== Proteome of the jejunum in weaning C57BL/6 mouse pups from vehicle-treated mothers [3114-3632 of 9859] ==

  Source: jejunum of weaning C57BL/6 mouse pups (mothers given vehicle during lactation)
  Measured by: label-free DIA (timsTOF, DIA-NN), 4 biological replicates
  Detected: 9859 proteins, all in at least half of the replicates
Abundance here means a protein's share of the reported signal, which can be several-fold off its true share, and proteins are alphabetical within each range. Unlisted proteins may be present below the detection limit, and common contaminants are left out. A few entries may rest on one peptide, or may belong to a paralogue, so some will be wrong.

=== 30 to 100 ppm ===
Gene name,Protein
Aamp,Angio-associated migratory cell protein
Abcd1,ATP-binding cassette sub-family D member 1
Abcf3,ATP-binding cassette sub-family F member 3
Abcg8,ATP-binding cassette sub-family G member 8
Abhd10,"Palmitoyl-protein thioesterase ABHD10, mitochondrial"
Acbd5,Acyl-CoA-binding domain-containing protein 5
Acsf3,"Malonate--CoA ligase ACSF3, mitochondrial"
Acsl3,Fatty acid CoA ligase Acsl3
Acyp1,Acylphosphatase-1
Adar,Double-stranded RNA-specific adenosine deaminase
Ado,2-aminoethanethiol dioxygenase
Adpgk,ADP-dependent glucokinase
Adprh,ADP-ribosylhydrolase ARH1
Afg2a,ATPase family gene 2 protein homolog A
Agpat1,1-acyl-sn-glycerol-3-phosphate acyltransferase alpha
Agps,"Alkyldihydroxyacetonephosphate synthase, peroxisomal"
Aip,AH receptor-interacting protein
Akap1,"A-kinase anchor protein 1, mitochondrial"
Alkbh5,RNA demethylase ALKBH5
Alox5ap,Arachidonate 5-lipoxygenase-activating protein
Amacr,Alpha-methylacyl-CoA racemase
Ang4,Angiogenin-4
Ankmy2,Ankyrin repeat and MYND domain-containing protein 2
Ankrd17,Ankyrin repeat domain-containing protein 17
Ankrd40cl,ANKRD40 C-terminal like
Apaf1,Apoptotic protease-activating factor 1
Apoc1,Apolipoprotein C-I
Araf,Serine/threonine-protein kinase A-Raf
Arap1,"Arf-GAP with Rho-GAP domain, ANK repeat and PH domain-containing protein 1"
Arfgap1,ADP-ribosylation factor GTPase-activating protein 1
Arhgef2,Rho guanine nucleotide exchange factor 2
Arl4a,ADP-ribosylation factor-like protein 4A
Armc1,Armadillo repeat-containing protein 1
Armc8,Armadillo repeat-containing protein 8
Arrb1,Beta-arrestin-1
Arsb,Arylsulfatase B
Ascc3,Activating signal cointegrator 1 complex subunit 3
Atp1a4,Sodium/potassium-transporting ATPase subunit alpha-4
Atp6v0a1,V-type proton ATPase 116 kDa subunit a 1
Atp6v1h,V-type proton ATPase subunit H
Atrx,Transcriptional regulator ATRX
Aup1,Lipid droplet-regulating VLDL assembly factor AUP1
Avil,Advillin
B4galt1,"Beta-1,4-galactosyltransferase 1"
Bcas2,Pre-mRNA-splicing factor SPF27
Bckdha,"2-oxoisovalerate dehydrogenase subunit alpha, mitochondrial"
Bckdk,Branched-chain alpha-ketoacid dehydrogenase kinase
Bcl2l14,Apoptosis facilitator Bcl-2-like protein 14
Bin1,Myc box-dependent-interacting protein 1
Birc6,Dual E2 ubiquitin-conjugating enzyme/E3 ubiquitin-protein ligase BIRC6
Bnip1,Vesicle transport protein SEC20
Bop1,Ribosome biogenesis protein BOP1
Bphl,Serine hydrolase BPHL
Btaf1,B-TFIID TATA-box binding protein associated factor 1
Btnl2,Butyrophilin-like protein 2
C1galt1,Glycoprotein-N-acetylgalactosamine 3-beta-galactosyltransferase 1
Ca3,Carbonic anhydrase 3
Ca4,Carbonic anhydrase 4
Camk2g,Calcium/calmodulin-dependent protein kinase type II subunit gamma
Casp2,Caspase-2
Ccdc22,Coiled-coil domain-containing protein 22
Ccdc51,Mitochondrial potassium channel
Ccnh,Cyclin-H
Cd34,Hematopoietic progenitor cell antigen CD34
Cd68,Macrosialin
Cd81,CD81 antigen
Cd93,Complement component C1q receptor
Cdc5lrt1,Cell division cycle 5-like protein
Cdc73,Parafibromin
Cdh5,Cadherin-5
Cdk2ap1,Cyclin-dependent kinase 2-associated protein 1
Cdk5,Cyclin-dependent kinase 5
Cdk5rap3,CDK5 regulatory subunit-associated protein 3
Cdv3,Protein CDV3
Cdx2,Homeobox protein CDX-2
Cela2a,Chymotrypsin-like elastase family member 2A
Cert1,Ceramide transfer protein
Cfb,Complement factor B
Cfh,Complement factor H
Cgref1,Cell growth regulator with EF hand domain protein 1
Chmp1b2,Charged multivesicular body protein 1B2
Ciao1,Probable cytosolic iron-sulfur protein assembly protein CIAO1
Ciao2a,Cytosolic iron-sulfur assembly component 2A
Clasp1,CLIP-associating protein 1
Clca3b,Chloride channel accessory 3B
Clic6,Chloride intracellular channel protein 6
Clns1a,Methylosome subunit pICln
Clptm1l,Lipid scramblase CLPTM1L
Cmc2,COX assembly mitochondrial protein 2 homolog
Cnot3,CCR4-NOT transcription complex subunit 3
Cnp,"2',3'-cyclic-nucleotide 3'-phosphodiesterase"
Coa5,Cytochrome c oxidase assembly factor 5
Cog1,Conserved oligomeric Golgi complex subunit 1
Cog2,Conserved oligomeric Golgi complex subunit 2
Col3a1,Collagen alpha-1(III) chain
Commd3,COMM domain-containing protein 3
Commd9,COMM domain-containing protein 9
Cops7b,COP9 signalosome complex subunit 7b
Coq3,"Ubiquinone biosynthesis O-methyltransferase, mitochondrial"
Coq8a,"Atypical kinase COQ8A, mitochondrial"
Coq8b,"Atypical kinase COQ8B, mitochondrial"
Cox20,"Cytochrome c oxidase assembly protein COX20, mitochondrial"
Cpa2,Carboxypeptidase A2
Cpd,Carboxypeptidase D
Cpsf4,Cleavage and polyadenylation specificity factor subunit 4
Cpsf7,Cleavage and polyadenylation specificity factor subunit 7
Crebbp,Histone lysine acetyltransferase CREBBP
Crnkl1,Crooked neck-like protein 1
Crybg2,Crystallin beta-gamma domain containing 2
Csnk1d,Casein kinase I isoform delta
Ctnna2,Catenin alpha-2
Ctps2,CTP synthase 2
Cul3,Cullin-3
Cwf19l1,CWF19-like protein 1
Cyb5r1,NADH-cytochrome b5 reductase 1
Cybb,NADPH oxidase 2
Cyp3a25,Cytochrome P450 3A25
Dab1,Disabled homolog 1
Ddah1,"N(G),N(G)-dimethylarginine dimethylaminohydrolase 1"
Ddx27,Probable ATP-dependent RNA helicase DDX27
Ddx47,Probable ATP-dependent RNA helicase DDX47
Defa26,Alpha-defensin 26
Dennd4c,DENN domain-containing protein 4C
Dhrs3,Short-chain dehydrogenase/reductase 3
Dimt1,Dimethyladenosine transferase
Dis3l,DIS3-like exonuclease 1
Dmd,Dystrophin
Dnajc1,DnaJ homolog subfamily C member 1
Dnajc10,DnaJ homolog subfamily C member 10
Dnajc15,DnaJ homolog subfamily C member 15
Dnajc2,DnaJ homolog subfamily C member 2
Dnajc24,DnaJ homolog subfamily C member 24
Dnajc9,DnaJ homolog subfamily C member 9
Dock7,Dedicator of cytokinesis protein 7
Dohh,Deoxyhypusine hydroxylase
Dus3l,tRNA-dihydrouridine(47) synthase [NAD(P)(+)]-like
Edem3,ER degradation-enhancing alpha-mannosidase-like protein 3
Efcab14,EF-hand calcium-binding domain-containing protein 14
Eif2b1,Translation initiation factor eIF2B subunit alpha
Eif2b5,Translation initiation factor eIF2B subunit epsilon
Eif2d,Eukaryotic translation initiation factor 2D
Elmo1,Engulfment and cell motility protein 1
Elp3,Elongator complex protein 3
Emb,Embigin
Emc4,ER membrane protein complex subunit 4
Emc7,Endoplasmic reticulum membrane protein complex subunit 7
Emc8,ER membrane protein complex subunit 8
Emg1,Ribosomal RNA small subunit methyltransferase NEP1
Enah,Protein enabled homolog
Eng,Endoglin
Enoph1,Enolase-phosphatase E1
Enpp4,Bis(5'-adenosyl)-triphosphatase enpp4
Enpp7,Ectonucleotide pyrophosphatase/phosphodiesterase family member 7
Ephb4,Ephrin type-B receptor 4
Ergic3,Endoplasmic reticulum-Golgi intermediate compartment protein 3
Exoc7,Exocyst complex component 7
Exosc10,Exosome complex component 10
Exosc3,Exosome complex component RRP40
Exosc5,Exosome complex component RRP46
Fam20b,Glycosaminoglycan xylosylkinase
Fam3a,Protein FAM3A
Far2,Fatty acyl-CoA reductase 2
Fcer1g,High affinity immunoglobulin epsilon receptor subunit gamma
Fermt3,Fermitin family homolog 3
Fetub,Fetuin-B
Fmr1,Fragile X messenger ribonucleoprotein 1
Fnbp1l,Formin-binding protein 1-like
Fndc3a,Fibronectin type-III domain-containing protein 3A
Fryl,FRY like transcription coactivator
Gabarapl2,Gamma-aminobutyric acid receptor-associated protein-like 2
Gabpa,GA-binding protein alpha chain
Gal3st2,Galactose-3-O-sulfotransferase 2
Galns,N-acetylgalactosamine-6-sulfatase
Galnt12,Polypeptide N-acetylgalactosaminyltransferase 12
Galnt4,Polypeptide N-acetylgalactosaminyltransferase 4
Galt,Galactose-1-phosphate uridylyltransferase
Gbp3,Guanylate-binding protein 3
Gcsh,"Glycine cleavage system H protein, mitochondrial"
Gemin5,Gem-associated protein 5
Gfm2,"Ribosome-releasing factor 2, mitochondrial"
Gga1,ADP-ribosylation factor-binding protein GGA1
Gid8,Glucose-induced degradation protein 8 homolog
Gip,Gastric inhibitory polypeptide
Gng10,Guanine nucleotide-binding protein G(I)/G(S)/G(O) subunit gamma-10
Gnl2,Nucleolar GTP-binding protein 2
Golga4,Golgin subfamily A member 4
Golph3l,Golgi phosphoprotein 3-like
Gosr1,Golgi SNAP receptor complex member 1
Gpat3,Glycerol-3-phosphate acyltransferase 3
Gpcpd1,Glycerophosphocholine phosphodiesterase GPCPD1
Gripap1,GRIP1-associated protein 1
Grsf1,G-rich sequence factor 1
Grwd1,Glutamate-rich WD repeat-containing protein 1
Gsk3a,Glycogen synthase kinase-3 alpha
Gucy1a1,Guanylate cyclase soluble subunit alpha-1
Gzmb,"Granzyme B(G,H)"
H1f10,H1.10 linker histone
H2-Ab1,"H-2 class II histocompatibility antigen, A-D beta chain"
Haus5,HAUS augmin-like complex subunit 5
Hcls1,Hematopoietic lineage cell-specific protein
Hddc2,5'-deoxynucleotidase HDDC2
Hells,Lymphocyte-specific helicase
Herc4,Probable E3 ubiquitin-protein ligase HERC4
Hexim1,Protein HEXIM1
Hltf,Helicase-like transcription factor
Hmbs,Porphobilinogen deaminase
Hmgn5,High mobility group nucleosome-binding domain-containing protein 5
Hook1,Protein Hook homolog 1
Hopx,Homeodomain-only protein
Hsd11b1,11-beta-hydroxysteroid dehydrogenase 1
Hspb6,Heat shock protein beta-6
Igkv1-135,Immunoglobulin kappa variable 1-135
Igkv10-96,Immunoglobulin kappa variable 10-96
Igkv5-43,Immunoglobulin kappa chain variable 5-43
Igkv8-30,Immunoglobulin kappa chain variable 8-30
Ikbip,Inhibitor of nuclear factor kappa-B kinase-interacting protein
Ipo11,Importin-11
Ipo9,Importin-9
Irf2bpl,Probable E3 ubiquitin-protein ligase IRF2BPL
Isca2,"Iron-sulfur cluster assembly 2 homolog, mitochondrial"
Itch,E3 ubiquitin-protein ligase Itchy
Itga9,Integrin alpha-9
Itgax,Integrin alpha-X
Itgb5,Integrin beta-5
Itih4,"Inter alpha-trypsin inhibitor, heavy chain 4"
Itih5,Inter-alpha-trypsin inhibitor heavy chain H5
Itm2b,Integral membrane protein 2B
Jchain,Immunoglobulin J chain
Jmjd6,Bifunctional arginine demethylase and lysyl-hydroxylase JMJD6
Jpt2,Jupiter microtubule associated homolog 2
Kif1b,Kinesin-like protein KIF1B
Kpna3,Importin subunit alpha-4
Ksr1,Kinase suppressor of Ras 1
Kyat1,Kynurenine--oxoglutarate transaminase 1
Lamtor2,Ragulator complex protein LAMTOR2
Lancl1,Glutathione S-transferase LANCL1
Lars2,"Probable leucine--tRNA ligase, mitochondrial"
Leo1,RNA polymerase-associated protein LEO1
Lmcd1,LIM and cysteine-rich domains protein 1
Lpin3,Phosphatidate phosphatase LPIN3
Lrrc57,Leucine-rich repeat-containing protein 57
Lztfl1,Leucine zipper transcription factor-like protein 1
Mad1l1,Mitotic spindle assembly checkpoint protein MAD1
Map7,Ensconsin
Mapk8,Mitogen-activated protein kinase 8
Mapk9,Mitogen-activated protein kinase 9
Mavs,Mitochondrial antiviral-signaling protein
Maz,Myc-associated zinc finger protein
Mbd2,Methyl-CpG-binding domain protein 2
Mcmbp,Mini-chromosome maintenance complex-binding protein
Mgst3,"Glutathione S-transferase 3, mitochondrial"
Mia3,Transport and Golgi organization protein 1 homolog
Micu1,"Calcium uptake protein 1, mitochondrial"
Micu2,"Calcium uptake protein 2, mitochondrial"
Mipep,Mitochondrial intermediate peptidase
Mlst8,Target of rapamycin complex subunit LST8
Mob2,MOB kinase activator 2
Mob4,MOB-like protein phocein
Mpc2,Mitochondrial pyruvate carrier 2
Mpeg1,Macrophage-expressed gene 1 protein
Mre11,Double-strand break repair protein MRE11
Mrpl33,Large ribosomal subunit protein bL33m
Mrpl40,Large ribosomal subunit protein mL40
Mrpl48,Large ribosomal subunit protein mL48
Mrpl55,Large ribosomal subunit protein mL55
Mrps12,Small ribosomal subunit protein uS12m
Mrps31,Small ribosomal subunit protein mS31
Ms4a18,"Membrane-spanning 4-domains, subfamily A, member 18"
Msrb3,"Methionine-R-sulfoxide reductase B3, mitochondrial"
Mtif2,"Translation initiation factor IF-2, mitochondrial"
Mtif3,"Translation initiation factor IF-3, mitochondrial"
Mvb12a,Multivesicular body subunit 12A
Mvk,Mevalonate kinase
Mxra7,Matrix-remodeling-associated protein 7
Myo1e,Unconventional myosin-Ie
Naa20,N-alpha-acetyltransferase 20
Naa35,"N-alpha-acetyltransferase 35, NatC auxiliary subunit"
Nadsyn1,Glutamine-dependent NAD(+) synthetase
Naip1,Baculoviral IAP repeat-containing protein 1a
Ndufaf4,NADH dehydrogenase [ubiquinone] 1 alpha subcomplex assembly factor 4
Necap1,Adaptin ear-binding coat-associated protein 1
Nelfa,Negative elongation factor A
Nemf,Ribosome quality control complex subunit NEMF
Nenf,Neudesin
Nes,Nestin
Neurl4,Neuralized-like protein 4
Nfs1,Cysteine desulfurase
Ngly1,Peptide-N(4)-(N-acetyl-beta-glucosaminyl)asparagine amidase
Nherf2,Na(+)/H(+) exchange regulatory cofactor NHE-RF2
Nob1,RNA-binding protein NOB1
Npy,Pro-neuropeptide Y
Nras,GTPase NRas
Nt5c2,Cytosolic purine 5'-nucleotidase
Ntmt1,N-terminal Xaa-Pro-Lys N-methyltransferase 1
Nubp1,Cytosolic Fe-S cluster assembly factor NUBP1
Nudt14,Uridine diphosphate glucose pyrophosphatase NUDT14
Nudt3,Diphosphoinositol polyphosphate phosphohydrolase 1
Nudt4,Diphosphoinositol polyphosphate phosphohydrolase 2
Nup107,Nuclear pore complex protein Nup107
Nup210,Nuclear pore membrane glycoprotein 210
Nup62,Nuclear pore glycoprotein p62
Nup85,Nuclear pore complex protein Nup85
Nxf1,Nuclear RNA export factor 1
Ogdhl,"2-oxoglutarate dehydrogenase-like, mitochondrial"
P2rx4,P2X purinoceptor 4
Paf1,RNA polymerase II-associated factor 1 homolog
Pals2,Protein PALS2
Pank3,Pantothenate kinase 3
Pard3,Partitioning defective 3 homolog
Parg,Poly(ADP-ribose) glycohydrolase
Parn,Poly(A)-specific ribonuclease PARN
Pcdha1,Protocadherin alpha 1
Pcsk5,Proprotein convertase subtilisin/kexin type 5
Pdcl,Phosducin-like protein
Pde3a,"cGMP-inhibited 3',5'-cyclic phosphodiesterase 3A"
Pdk2,"[Pyruvate dehydrogenase (acetyl-transferring)] kinase isozyme 2, mitochondrial"
Pdp2,"[Pyruvate dehydrogenase [acetyl-transferring]]-phosphatase 2, mitochondrial"
Pex14,Peroxisomal membrane protein PEX14
Pex5,Peroxisomal targeting signal 1 receptor
Pex6,Peroxisomal ATPase PEX6
Pfkm,"ATP-dependent 6-phosphofructokinase, muscle type"
Pggt1b,Geranylgeranyl transferase type-1 subunit beta
Pgs1,"CDP-diacylglycerol--glycerol-3-phosphate 3-phosphatidyltransferase, mitochondrial"
Phax,Phosphorylated adapter RNA export protein
Phyh,"Phytanoyl-CoA dioxygenase, peroxisomal"
Pi4ka,Phosphatidylinositol 4-kinase alpha
Pik3c2g,Phosphatidylinositol 3-kinase C2 domain-containing subunit gamma
Pip5k1a,Phosphatidylinositol 4-phosphate 5-kinase type-1 alpha
Pipox,Peroxisomal sarcosine oxidase
Pisd,"Phosphatidylserine decarboxylase proenzyme, mitochondrial"
Pitpnm2,Membrane-associated phosphatidylinositol transfer protein 2
Pkn2,Serine/threonine-protein kinase N2
Plaat3,Phospholipase A and acyltransferase 3
Pld3,5'-3' exonuclease PLD3
Plekha2,Pleckstrin homology domain-containing family A member 2
Plekhf1,Pleckstrin homology domain-containing family F member 1
Plekhf2,Pleckstrin homology domain-containing family F member 2
Plod1,"Procollagen-lysine,2-oxoglutarate 5-dioxygenase 1"
Plrg1,Pleiotropic regulator 1
Pnlip,Pancreatic triacylglycerol lipase
Pnpla2,Patatin-like phospholipase domain-containing protein 2
Pold3,DNA polymerase delta subunit 3
Pole3,DNA polymerase epsilon subunit 3
Polr2h,"DNA-directed RNA polymerases I, II, and III subunit RPABC3"
Polr2l,"DNA-directed RNA polymerases I, II, and III subunit RPABC5"
Pop1,"Processing of 1, ribonuclease P/MRP family, (S. cerevisiae)"
Postn,Periostin
Ppcs,Phosphopantothenate--cysteine ligase
Ppfia1,Ppfia1 protein
Ppip5k2,Inositol hexakisphosphate and diphosphoinositol-pentakisphosphate kinase 2
Ppp1r8,Nuclear inhibitor of protein phosphatase 1
Ppp2r5e,Serine/threonine-protein phosphatase 2A 56 kDa regulatory subunit epsilon isoform
Ppp4r2,Serine/threonine-protein phosphatase 4 regulatory subunit 2
Ppp4r3a,Serine/threonine-protein phosphatase 4 regulatory subunit 3A
Prg3,Proteoglycan 3
Prkab1,5'-AMP-activated protein kinase subunit beta-1
Prkcb,Protein kinase C beta type
Prpf38a,Pre-mRNA-splicing factor 38A
Prpf38b,Pre-mRNA-splicing factor 38B
Psmg2,Proteasome assembly chaperone 2
Ptpn1,Tyrosine-protein phosphatase non-receptor type 1
Ptprf,Receptor-type tyrosine-protein phosphatase F
Ptprh,Receptor-type tyrosine-protein phosphatase H
Ptrhd1,Putative peptidyl-tRNA hydrolase PTRHD1
Pum1,Pumilio homolog 1
Pwwp4d,PWWP domain containing 4D
Q9D937,Uncharacterized protein C11orf98 homolog
Qpctl,Glutaminyl-peptide cyclotransferase-like protein
Qsox2,Sulfhydryl oxidase 2
Rab30,Ras-related protein Rab-30
Rab31,Ras-related protein Rab-31
Rab34,Ras-related protein Rab-34
Rab3d,Ras-related protein Rab-3D
Rab8b,Ras-related protein Rab-8B
Rabep1,Rab GTPase-binding effector protein 1
Rasa4,Ras GTPase-activating protein 4
Rbm10,RNA-binding protein 10
Rbm22,Pre-mRNA-splicing factor RBM22
Rbm4,RNA-binding protein 4
Reg4,Regenerating islet-derived protein 4
Rela,Transcription factor p65
Relch,RAB11-binding protein RELCH
Retsat,"All-trans-retinol 13,14-reductase"
Rexo2,"Oligoribonuclease, mitochondrial"
Riox1,Ribosomal oxygenase 1
Riox2,Ribosomal oxygenase 2
Rnase1,Ribonuclease pancreatic
Rnaset2a/Rnaset2b,Ribonuclease T2-A
Rnf126,E3 ubiquitin-protein ligase RNF126
Rnf20,E3 ubiquitin-protein ligase BRE1A
Rock1,Rho-associated protein kinase 1
Rpp25l,Ribonuclease P protein subunit p25-like protein
Rps27l,Small ribosomal subunit protein eS27-like
Rraga,Ras-related GTP-binding protein A
Rtn4ip1,"NAD(P)H oxidoreductase RTN4IP1, mitochondrial"
Rufy1,RUN and FYVE domain-containing protein 1
Rxrb,Retinoic acid receptor RXR-beta
Ryr3,Ryanodine receptor 3
Sart1,U4/U6.U5 tri-snRNP-associated protein 1
Scgn,Secretagogin
Scyl1,N-terminal kinase-like protein
Scyl2,SCY1-like protein 2
Sdcbp,Syntenin-1
Sdf4,45 kDa calcium-binding protein
Sdhd,"Succinate dehydrogenase [ubiquinone] cytochrome b small subunit, mitochondrial"
Sec11c,Signal peptidase complex catalytic subunit SEC11C
Sec16a,Protein transport protein Sec16A
Sel1l,Protein sel-1 homolog 1
Selenot,Thioredoxin reductase-like selenoprotein T
Setd3,Actin-histidine N-methyltransferase
Sgcd,Delta-sarcoglycan
Shoc2,Leucine-rich repeat protein SHOC-2
Sil1,Nucleotide exchange factor SIL1
Sin3a,Paired amphipathic helix protein Sin3a
Sirpa,Tyrosine-protein phosphatase non-receptor type substrate 1
Slc12a9,Solute carrier family 12 member 9
Slc26a3,Chloride anion exchanger
Slc26a6,Solute carrier family 26 member 6
Slc30a5,Proton-coupled zinc antiporter SLC30A5
Slc35b2,Adenosine 3'-phospho 5'-phosphosulfate transporter 1
Slc39a5,Zinc transporter ZIP5
Slc4a4,Electrogenic sodium bicarbonate cotransporter 1
Slc6a11,Sodium- and chloride-dependent GABA transporter 3
Slc9a8,Sodium/hydrogen exchanger 8
Slfn5,Schlafen family member 5
Smap,Small acidic protein
Smarcb1,SWI/SNF-related matrix-associated actin-dependent regulator of chromatin subfamily B member 1
Smarcc1,SWI/SNF complex subunit SMARCC1
Smpd4,Sphingomyelin phosphodiesterase 4
Sms,Spermine synthase
Snf8,Vacuolar-sorting protein SNF8
Snx12,Sorting nexin-12
Snx17,Sorting nexin-17
Sort1,Sortilin
Spag7,Sperm-associated antigen 7
Spryd4,SPRY domain-containing protein 4
Srcap,Snf2-related CREBBP activator protein
Ssu72,RNA polymerase II subunit A C-terminal domain phosphatase SSU72
Stag1,Cohesin subunit SA-1
Stag2,Cohesin subunit SA-2
Stat6,Signal transducer and transcription activator 6
Sting1,Stimulator of interferon genes protein
Stk38,Serine/threonine-protein kinase 38
Stx8,Syntaxin-8
Sult2b1,Sulfotransferase 2B1
Supv3l1,"ATP-dependent RNA helicase SUPV3L1, mitochondrial"
Surf1,Surfeit locus protein 1
Swap70,Switch-associated protein 70
Sympk,Symplekin
Syngr3,Synaptogyrin-3
Synj2bp,Synaptojanin-2-binding protein
Tapbpl,Tapasin-related protein
Tbc1d13,TBC1 domain family member 13
Tbk1,Serine/threonine-protein kinase TBK1
Tbl3,Transducin beta-like protein 3
Tdg,G/T mismatch-specific thymine DNA glycosylase
Tep1,Telomerase protein component 1
Tgtp2/Tgtp1,T-cell-specific guanine nucleotide triphosphate-binding protein 2
Thap4,Peroxynitrite isomerase THAP4
Thnsl2,Threonine synthase-like 2
Thoc1,THO complex subunit 1
Thoc5,THO complex subunit 5 homolog
Thoc6,THO complex subunit 6 homolog
Timm10b,Mitochondrial import inner membrane translocase subunit Tim10 B
Timm17b,Mitochondrial import inner membrane translocase subunit Tim17-B
Timm22,Mitochondrial import inner membrane translocase subunit Tim22
Tln2,Talin-2
Tmed3,Transmembrane emp24 domain-containing protein 3
Tmem11,"Transmembrane protein 11, mitochondrial"
Tmem160,Transmembrane protein 160
Tmem19,Transmembrane protein 19
Tmem9b,Transmembrane protein 9B
Tmx4,Thioredoxin-related transmembrane protein 4
Tnfaip8l1,Tumor necrosis factor alpha-induced protein 8-like protein 1
Tnik,Traf2 and NCK-interacting protein kinase
Tnrc6c,Trinucleotide repeat-containing gene 6C protein
Topbp1,DNA topoisomerase 2-binding protein 1
Tpk1,Thiamine pyrophosphokinase 1
Trappc11,Trafficking protein particle complex subunit 11
Trappc8,Trafficking protein particle complex 8
Trim14,Tripartite motif-containing protein 14
Trim2,Tripartite motif-containing protein 2
Trip10,Cdc42-interacting protein 4
Trip12,E3 ubiquitin-protein ligase TRIP12
Trmt5,tRNA (guanine(37)-N(1))-methyltransferase
Trpm4,Transient receptor potential cation channel subfamily M member 4
Ttc4,Tetratricopeptide repeat protein 4
Tubgcp2,Gamma-tubulin complex component 2
Txndc11,Thioredoxin domain-containing protein 11
Txndc9,Thioredoxin domain-containing protein 9
Uaca,Uveal autoantigen with coiled-coil domains and ankyrin repeats
Uba3,NEDD8-activating enzyme E1 catalytic subunit
Ubap2l,Ubiquitin-associated protein 2-like
Ube2g2,Ubiquitin-conjugating enzyme E2 G2
Ube2r2,Ubiquitin-conjugating enzyme E2 R2
Ube4a,Ubiquitin conjugation factor E4 A
Ube4b,Ubiquitin conjugation factor E4 B
Ublcp1,Ubiquitin-like domain-containing CTD phosphatase 1
Ubp1,Upstream-binding protein 1
Ubxn7,UBX domain-containing protein 7
Unc119b,Protein unc-119 homolog B
Utp4,U3 small nucleolar RNA-associated protein 4 homolog
Vps13c,Intermembrane lipid transfer protein VPS13C
Vps33a,Vacuolar protein sorting-associated protein 33A
Vps45,Vacuolar protein sorting-associated protein 45
Vps51,Vacuolar protein sorting-associated protein 51 homolog
Wdr36,WD repeat domain 36
Wtap,Pre-mRNA-splicing regulator WTAP
Xab2,Pre-mRNA-splicing factor SYF1
Xpo5,Exportin-5
Xrcc1,DNA repair protein XRCC1
Yes1,Tyrosine-protein kinase Yes
Zbtb8os,Protein archease
Zc3h11a,Zinc finger CCCH domain-containing protein 11A
Zfpl1,Zinc finger protein-like 1
Znf330,Zinc finger protein 330
Znf830,Zinc finger protein 830
Znfx1,NFX1-type zinc finger-containing protein 1
Zranb2,Zinc finger Ran-binding domain-containing protein 2